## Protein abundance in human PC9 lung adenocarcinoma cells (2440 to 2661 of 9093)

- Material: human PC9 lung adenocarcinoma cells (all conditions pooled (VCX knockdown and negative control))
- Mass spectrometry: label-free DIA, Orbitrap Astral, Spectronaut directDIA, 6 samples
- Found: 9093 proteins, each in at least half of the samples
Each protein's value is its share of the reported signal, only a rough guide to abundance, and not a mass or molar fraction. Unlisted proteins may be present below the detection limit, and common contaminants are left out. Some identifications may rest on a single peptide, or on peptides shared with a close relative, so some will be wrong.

gene or accession,protein,amount (ppm)
190684675,DNA repair protein XRCC1,75
30089960,serine/threonine-protein kinase MRCK alpha isoform A,75
31455614,derlin-2,75
4758796,developmentally-regulated GTP-binding protein 1,75
21361602,sodium-coupled neutral amino acid transporter 2,75
16506297,mitochondrial genome maintenance exonuclease 1,75
32967607,glutathione peroxidase 2,75
163310745,LIM and calponin homology domains-containing protein 1 isoform c,75
13994263,FERM domain-containing protein 8,75
5803121,protein disulfide-isomerase A5 precursor,75
122937211,proteasome-associated protein ECM29 homolog,75
4505369,"NADH dehydrogenase [ubiquinone] iron-sulfur protein 4, mitochondrial precursor",75
9994179,SAP30-binding protein,75
4503349,deoxyribonuclease-2-alpha precursor,75
21314755,signal peptide peptidase-like 2A precursor,74
4506929,endophilin-A2 isoform 1,74
153945846,"inositol 1,4,5-trisphosphate receptor type 3",74
224994205,wolframin,74
54792129,"discoidin, CUB and LCCL domain-containing protein 2 precursor",74
4758404,protein FRG1,74
153946395,tenascin precursor,74
44921615,exocyst complex component 8,74
222144293,importin subunit alpha-1,74
4557365,Bloom syndrome protein,74
111955139,GTP-binding protein 10 isoform 2,74
5729779,COP9 signalosome complex subunit 8 isoform 1,74
20373175,RNA-binding protein Musashi homolog 2 isoform a,74
4758248,ephrin-B1 precursor,74
30410805,CUB domain-containing protein 1 isoform 1 precursor,74
77798169,"inositol 1,4,5-trisphosphate receptor-interacting protein-like 2 precursor",74
31542667,transmembrane protein 40,74
32307132,"cysteine desulfurase, mitochondrial isoform a precursor",74
38372921,basigin isoform 3,74
5902018,tubulin polymerization-promoting protein,74
319996623,putative RNA-binding protein 15 isoform 2,74
29826289,protein CASC4 isoform a,74
48255924,"NADH dehydrogenase [ubiquinone] flavoprotein 3, mitochondrial isoform a precursor",74
5803102,mortality factor 4-like protein 1 isoform 1,74
7705636,vesicle transport protein GOT1B,74
89274169,anamorsin,74
319918873,CORO7-PAM16 protein,74
146134341,"NAD kinase domain-containing protein 1, mitochondrial isoform 1",74
27777661,keratinocyte-associated protein 2,74
5803191,transcription elongation factor A protein 1 isoform 1,73
31563503,activity-dependent neuroprotector homeobox protein,73
7706441,vacuolar protein sorting-associated protein 29 isoform 1,73
23957690,conserved oligomeric Golgi complex subunit 7,73
15721937,"28S ribosomal protein S24, mitochondrial precursor",73
215982791,unconventional myosin-Va isoform 1,73
4503943,"glutaryl-CoA dehydrogenase, mitochondrial isoform a precursor",73
7657387,CCR4-NOT transcription complex subunit 3,73
54633315,deoxynucleotidyltransferase terminal-interacting protein 2,73
21361361,acetolactate synthase-like protein,73
18152785,reactive oxygen species modulator 1,73
73747889,disintegrin and metalloproteinase domain-containing protein 17 preproprotein,73
14589891,cadherin-3 preproprotein,73
19923437,"GTP:AMP phosphotransferase AK3, mitochondrial isoform a",73
19924129,DNA repair protein RAD50,73
110681708,zinc finger protein 579,73
194306642,dnaJ homolog subfamily B member 12,73
116089325,splicing regulatory glutamine/lysine-rich protein 1 isoform a,73
62243068,insulin-like growth factor-binding protein 3 isoform b precursor,73
55749523,syntenin-1 isoform 3,73
42716275,CCR4-NOT transcription complex subunit 1 isoform a,73
5454166,vesicle transport through interaction with t-SNAREs homolog 1B,73
103471987,isochorismatase domain-containing protein 1,73
189217845,maspardin isoform a,73
31324577,MICAL-like protein 1,73
13994242,SH3 domain-containing kinase-binding protein 1 isoform a,73
63025214,vacuolar ATPase assembly integral membrane protein VMA21,73
4506027,serine/threonine-protein phosphatase 4 catalytic subunit,72
93352551,CWF19-like protein 1,72
45243501,bcl-2-like protein 13 isoform a,72
195976758,dysferlin isoform 11,72
44889481,unconventional myosin-Ib isoform 2,72
281604138,"serine/threonine-protein phosphatase PGAM5, mitochondrial isoform 2",72
371502125,macrophage-capping protein isoform 1,72
4826742,glutamine--fructose-6-phosphate aminotransferase [isomerizing] 2,72
6005768,gamma-aminobutyric acid receptor-associated protein-like 2,72
27477134,nuclear pore membrane glycoprotein 210 precursor,72
239582772,"uncharacterized protein C2orf47, mitochondrial precursor",72
56699456,"iron-sulfur cluster assembly enzyme ISCU, mitochondrial isoform ISCU2 precursor",72
4885287,guanine nucleotide-binding protein G(I)/G(S)/G(O) subunit gamma-5 precursor,72
31657129,phosphoribosylformylglycinamidine synthase,72
291045225,titin isoform N2-A,72
7661872,"probable leucine--tRNA ligase, mitochondrial",72
7019503,prolactin regulatory element-binding protein,72
24308382,leukocyte receptor cluster member 8,71
34577075,acyl-coenzyme A thioesterase 8,71
296434319,transcriptional enhancer factor TEF-1,71
201860300,AH receptor-interacting protein,71
15529978,zinc finger protein 622,71
33342278,traB domain-containing protein,71
50726968,microfibrillar-associated protein 1,71
37622894,RING finger protein 126,71
34147637,COP9 signalosome complex subunit 6,71
194272168,putative helicase MOV-10,71
5454004,zinc finger protein ubi-d4,71
316660086,"NADH dehydrogenase [ubiquinone] 1 beta subcomplex subunit 5, mitochondrial isoform 2",71
16445419,secretory carrier-associated membrane protein 3 isoform 1,71
5453838,Sjoegren syndrome/scleroderma autoantigen 1,71
40789249,"aspartate--tRNA ligase, mitochondrial",71
19923919,receptor expression-enhancing protein 6,71
170016077,probable cation-transporting ATPase 13A1,71
48255945,plasma membrane calcium-transporting ATPase 1 isoform 1b,71
256773260,mitochondrial import inner membrane translocase subunit Tim8 B,71
4885153,crk-like protein,71
379056383,DNA polymerase delta subunit 2 isoform 1,71
4758574,DNA-directed RNA polymerase II subunit RPB4,70
66363697,pirin,70
308153253,oxysterol-binding protein-related protein 9 isoform b,70
110815813,ankyrin repeat and FYVE domain-containing protein 1 isoform 1,70
44890065,GC-rich sequence DNA-binding factor 2 isoform 1,70
19923497,echinoderm microtubule-associated protein-like 4 isoform a,70
19923403,exosome complex component RRP4,70
28269681,NADH dehydrogenase [ubiquinone] 1 alpha subcomplex subunit 11 isoform 1,70
164607124,Fanconi anemia group I protein isoform 1,70
71274107,cell surface glycoprotein MUC18 precursor,70
301129170,death-inducer obliterator 1 isoform c,70
32307148,UDP-N-acetylglucosamine--peptide N-acetylglucosaminyltransferase 110 kDa subunit isoform 1,70
4506029,serine/threonine-protein phosphatase 6 catalytic subunit isoform b,70
222831612,choline transporter-like protein 2 isoform 1,70
148536864,SWI/SNF-related matrix-associated actin-dependent regulator of chromatin subfamily D member 2,70
14702171,DNA-directed RNA polymerase II subunit RPB3,70
32306539,protein PBDC1,70
193083197,ubiquitin-like domain-containing CTD phosphatase 1,70
23111038,sorting nexin-2 isoform 1,70
56676371,cleavage and polyadenylation specificity factor subunit 1,70
47419936,SRSF protein kinase 1,70
60279265,protein transport protein Sec61 subunit gamma,70
359465549,"solute carrier family 52, riboflavin transporter, member 2",70
47679089,receptor expression-enhancing protein 3,70
156415992,"dimethyladenosine transferase 1, mitochondrial",70
7549793,transducin beta-like protein 2 precursor,70
153251297,translation machinery-associated protein 16,70
56243590,pre-mRNA 3' end processing protein WDR33 isoform 1,70
21361315,transmembrane 9 superfamily member 1 isoform a precursor,69
25286703,uncharacterized protein KIAA2013 precursor,69
46198304,"cytochrome c oxidase assembly factor 4 homolog, mitochondrial",69
16905520,Golgi SNAP receptor complex member 2 isoform B,69
112293285,spindlin-1,69
27735037,membrane magnesium transporter 1 precursor,69
55769589,transmembrane protein 63B,69
264681524,lipoma-preferred partner isoform a,69
13994259,"28S ribosomal protein S5, mitochondrial",69
238776795,armadillo repeat-containing protein 10 isoform c,69
224451003,PCI domain-containing protein 2 isoform 1,69
164519136,endothelin-converting enzyme 1 isoform 3,69
23110955,pro-cathepsin H preproprotein,69
379698839,coiled-coil domain-containing protein 51 isoform 1,69
16306548,"serine--tRNA ligase, cytoplasmic",69
116235444,protein SAAL1,69
156564398,target of EGR1 protein 1,69
8393116,chromatin accessibility complex protein 1,69
9955970,canalicular multispecific organic anion transporter 2 isoform 1,69
24797153,"FYVE, RhoGEF and PH domain-containing protein 1",69
194733742,negative elongation factor A,69
19923830,pre-B-cell leukemia transcription factor-interacting protein 1,69
34101288,cleavage and polyadenylation specificity factor subunit 2,69
14249524,transmembrane protein 87B precursor,69
5032215,ribonuclease UK114,69
8923532,ceroid-lipofuscinosis neuronal protein 6,69
10092657,NADH dehydrogenase [ubiquinone] 1 alpha subcomplex subunit 12 isoform a,69
51243055,mitochondrial fission process protein 1 isoform a,69
4505895,pleiotropic regulator 1 isoform 1,69
157426875,F-box/LRR-repeat protein 18,69
45439349,selenoprotein S,69
302191647,neuronal cell adhesion molecule isoform D precursor,69
58331150,"28S ribosomal protein S30, mitochondrial",69
5453954,serine/threonine-protein phosphatase 2A 56 kDa regulatory subunit delta isoform isoform 1,68
17998700,phosphatidylinositol glycan anchor biosynthesis class U protein precursor,68
6912464,latrophilin-2 precursor,68
93004078,2-hydroxyacyl-CoA lyase 1,68
21361598,MAGUK p55 subfamily member 6,68
148839305,structural maintenance of chromosomes flexible hinge domain-containing protein 1,68
56243533,stromal cell-derived factor 2-like protein 1 precursor,68
374532817,Golgin subfamily B member 1 isoform 1,68
4757944,CD81 antigen,68
50658084,"branched-chain-amino-acid aminotransferase, mitochondrial isoform a precursor",68
221316566,cysteine and histidine-rich domain-containing protein 1 isoform a,68
209529711,coronin-2A,68
148728188,integrin alpha-E precursor,68
56676335,telomere-associated protein RIF1 isoform 1,68
5802976,adipogenesis regulatory factor,68
10190714,ras-related protein Rab-22A,68
55769546,p21-activated protein kinase-interacting protein 1,68
26051237,nucleoporin p54 isoform 1,68
21361659,importin-9,68
55770906,pre-mRNA-splicing factor SYF1,68
7705885,vacuolar protein sorting-associated protein 28 homolog isoform 1,68
296010990,abl interactor 1 isoform f,68
68160937,E3 ubiquitin/ISG15 ligase TRIM25,68
387527972,dynactin subunit 2 isoform 2,68
52426735,ankyrin-2 isoform 1,68
195539337,putative adenosylhomocysteinase 3 isoform b,68
5031569,alpha-centractin,68
33636742,"procollagen-lysine,2-oxoglutarate 5-dioxygenase 2 isoform 1 precursor",67
24308113,KIF1-binding protein,67
14589953,"DNA-directed RNA polymerases I, II, and III subunit RPABC3",67
4502011,adenylate kinase isoenzyme 1,67
205360934,fibronectin type III domain-containing protein 3B,67
5454140,tumor susceptibility gene 101 protein,67
401709930,IST1 homolog isoform a,67
20336473,B-cell CLL/lymphoma 7 protein family member B isoform 1,67
147904340,WD repeat-containing protein 82,67
30102928,nucleoporin p58/p45 isoform a,67
13129016,DET1- and DDB1-associated protein 1,67
19424120,dolichol-phosphate mannosyltransferase subunit 3 isoform 1,67
109134349,coatomer subunit gamma-2,67
194473668,3-mercaptopyruvate sulfurtransferase isoform 1,67
27436908,"39S ribosomal protein L54, mitochondrial",67
109689718,monoacylglycerol lipase ABHD12 isoform a,67
115387112,ubiquitin-like protein 5,67
219842262,COP9 signalosome complex subunit 2 isoform 2,67
149158719,transmembrane protein 206 isoform 2,67
229093316,putative phospholipase B-like 2 isoform 1 precursor,67
288915536,plastin-1,67
39777606,rho guanine nucleotide exchange factor 1 isoform 1,67
383087736,mitochondrial chaperone BCS1,67
23199995,uncharacterized methyltransferase WBSCR22 isoform 2,67
119964726,cation-independent mannose-6-phosphate receptor precursor,67
20357547,V-type proton ATPase subunit F isoform 1,67